Gpd1, Glycerol-3-phosphate dehydrogenase [NAD(+)], cytoplasmic, Rattus norvegicus

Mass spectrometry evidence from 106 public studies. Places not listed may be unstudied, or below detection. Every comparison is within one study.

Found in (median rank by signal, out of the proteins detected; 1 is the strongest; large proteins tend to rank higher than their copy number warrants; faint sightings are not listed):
skeletal muscle; rank 81 of 2600 (2 studies, 56 to 110)
INS-1 cells; rank 120 of 5000 (1 study)
liver; rank 100 of 3000 (14 studies, middle half 76 to 140)
plantaris muscle; rank 69 of 1100 (1 study)
primary hepatocytes; rank 100 of 2200 (1 study)
gastrocnemius muscle; rank 49 of 400 (1 study)
INS-1 832/13 cells; rank 150 of 3200 (1 study)
muscle; rank 140 of 1400 (1 study)
liver microtissues; rank 110 of 880 (1 study)
lateral septum; rank 230 of 3800 (1 study)
tibialis anterior muscle; rank 100 of 640 (1 study)
spinal cord; rank 310 of 5500 (4 studies, 280 to 500)
oligodendrocyte precursor cells; rank 270 of 3400 (1 study)
cerebellar white matter; rank 330 of 4900 (1 study)
hippocampus; rank 310 of 4200 (10 studies, middle half 270 to 460)
left ventricle; rank 350 of 5400 (1 study)
right ventricle; rank 270 of 3200 (2 studies, 240 to 300)
cultured neuronal cells; rank 390 of 6300 (1 study)
Sertoli cells; rank 330 of 4400 (1 study)
nucleus accumbens; rank 390 of 5900 (2 studies, 360 to 410)
cerebrospinal fluid; rank 160 of 990 (1 study)
frontal cortex; rank 390 of 5800 (2 studies, 300 to 490)
kidney; rank 350 of 4000 (6 studies, 150 to 450)
brain; rank 310 of 3100 (8 studies, middle half 210 to 450)
trigeminal ganglion; rank 410 of 4800 (1 study)
cerebral cortex; rank 370 of 3900 (1 study)
neocortex; rank 360 of 3300 (1 study)
spinal dorsal horn; rank 280 of 1700 (1 study)
cerebellum molecular layer; rank 490 of 5100 (1 study)
cochlea; rank 320 of 2000 (1 study)
INS-1E cells; rank 560 of 6300 (2 studies, 550 to 580)
submandibular gland; rank 520 of 4700 (1 study)
urine; rank 340 of 1900 (1 study)
heart left ventricle; rank 450 of 3300 (5 studies, 270 to 820)
kidney tubules; rank 620 of 5900 (1 study)
testis; rank 470 of 3000 (4 studies, 340 to 640)
heart; rank 400 of 2100 (14 studies, middle half 270 to 570)
thymus; rank 600 of 3800 (1 study)
spermatocytes; rank 650 of 4300 (1 study)
PC12 cells; rank 610 of 3600 (3 studies, 150 to 670)
left atrium; rank 800 of 5600 (1 study)
heart ventricle; rank 520 of 2100 (1 study)
right atrium; rank 930 of 5700 (1 study)
glomerulus; rank 1000 of 6200 (1 study)
medial prefrontal cortex; rank 960 of 4500 (1 study)
visual cortex; rank 630 of 1900 (1 study)
C6 cells; rank 410 of 770 (1 study)
medial amygdala; rank 1000 of 4500 (1 study)
spermatids; rank 1100 of 4200 (1 study)
bronchoalveolar lavage fluid; rank 610 of 1100 (1 study)
cardiomyocytes; rank 1200 of 4000 (3 studies, 900 to 1700)
skin; rank 540 of 780 (1 study)
NR8383 cells; rank 1500 of 6000 (1 study)
lung; rank 1400 of 5100 (3 studies, 780 to 1700)
ovary; rank 1600 of 2400 (1 study)
neurointermediate lobe of pituitary; rank 3100 of 7400 (2 studies, 1700 to 4500)

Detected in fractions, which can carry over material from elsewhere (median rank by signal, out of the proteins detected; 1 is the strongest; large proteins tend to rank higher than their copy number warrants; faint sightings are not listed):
primary hepatocytes, culture medium; rank 53 of 720 (1 study)
INS-1E cells, cytoplasm; rank 220 of 6800 (1 study)
outer renal cortex, depleted of abundant proteins; rank 160 of 1500 (1 study)
juxtamedullary renal cortex, depleted of abundant proteins; rank 170 of 1500 (1 study)
cultured neuronal cells, culture medium; rank 270 of 2900 (1 study)
PC12 cells, culture medium; rank 250 of 1900 (1 study)
liver, microsomes; rank 440 of 5400 (1 study)
frontal cortex, synaptosomes; rank 520 of 6700 (1 study)
prefrontal cortex, cytosol; rank 260 of 1200 (2 studies)
right ventricle, mitochondria; rank 440 of 2500 (1 study)
brain, synaptic vesicles; rank 580 of 3200 (1 study)
striatum, membranes; rank 560 of 2400 (1 study)
hippocampus, synaptosomes; rank 560 of 2100 (1 study)
hippocampus, synaptoneurosomes; rank 820 of 3800 (1 study)

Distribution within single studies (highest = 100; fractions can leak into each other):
right ventricle 100, left ventricle 81, left atrium 23, right atrium 15
skeletal muscle 100, liver 46, kidney 12, testis 10, down to spleen 1
skeletal muscle 100, kidney 21, testis 10, lung 3
liver 100, kidney 48, brain 34, testis 24
microvascular fragment spheroids 100, angiotumoroids 28
fractions of INS-1E cells: cytoplasm 100, whole 31, membranes 4, nucleus 1

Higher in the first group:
angiotumoroids of primary rat breast tumor cells co-cultured with adipose-derived microvascular fragments in low-attachment culture vs spheroids of primary rat breast tumor cells grown in low-attachment culture | angiotumoroid (tumor cells plus microvascular fragments) vs tumor cell spheroid | quantified only in Angiotumoroid (n=4)
right cerebral cortex of adult rats | MCAO with 14 days reperfusion vs sham | 1.5-fold (n=4)
liver of rats | ZSF1 obese HFpEF vs WKY control | 1.9-fold (n=5)
rat primary oligodendrocyte precursor cells differentiated into oligodendrocytes in culture for 72 h after siRNA electroporation | Fbxw7 siRNA knockdown vs non-targeting control siRNA | 3.3-fold (n=5)

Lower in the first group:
angiotumoroids of primary rat breast tumor cells co-cultured with adipose-derived microvascular fragments in low-attachment culture vs spheroids of rat adipose-derived microvascular fragments grown in low-attachment culture | angiotumoroid (tumor cells plus microvascular fragments) vs microvascular fragment spheroid | 3.4-fold (n=4)
colonic epithelial cells isolated from male Wistar Munich rats | bile acid diet (1% w/w, 10 days) vs control diet | 1.3-fold (n=5)
neonatal rat ventricular myocytes in culture | Tbx18 transduction vs GFP transduction | 2.1-fold (n=5)

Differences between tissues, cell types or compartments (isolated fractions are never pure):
Rattus norvegicus | brain vs liver | 3-fold lower (n=3)
Rattus norvegicus | C6 glioma cells vs astrocytes | quantified only in C6 glioma (n=11)
Rattus norvegicus | cardiac fibroblasts vs cardiomyocytes | quantified only in cardiomyocytes (n=3)
Rattus norvegicus INS-1E cells | cytoplasm vs total lysate | 2.5-fold higher (n=3)
Rattus norvegicus INS-1E cells | membrane fraction vs total lysate | 11-fold lower (n=3)
Rattus norvegicus INS-1E cells | nucleus vs total lysate | 35-fold lower (n=3)
Rattus norvegicus | kidney vs lung | 13-fold higher (n=8, technical repeats)
Rattus norvegicus | kidney vs liver | 2.2-fold lower (n=3)
Rattus norvegicus | tubules vs glomeruli, after ex vivo perifusion | 2.4-fold higher (n=3)
heart tissue of rats | left atrium vs left ventricle | 3.5-fold lower (n=3)
Rattus norvegicus | liver vs brain | 5.5-fold higher (n=8, technical repeats)
Rattus norvegicus | lung vs kidney | 7.9-fold lower (n=4)
heart tissue of rats | right atrium vs right ventricle | 6.3-fold lower (n=3)
Rattus norvegicus | skeletal muscle vs heart | 22-fold higher (n=8, technical repeats)
Rattus norvegicus | leg muscle vs kidney | 5.2-fold higher (n=4)
Rattus norvegicus | testis vs liver, both fresh frozen | 5-fold lower (n=4)
Rattus norvegicus | testis vs kidney | 2-fold lower (n=4)
Rattus norvegicus | testis vs liver | 4-fold lower (n=3)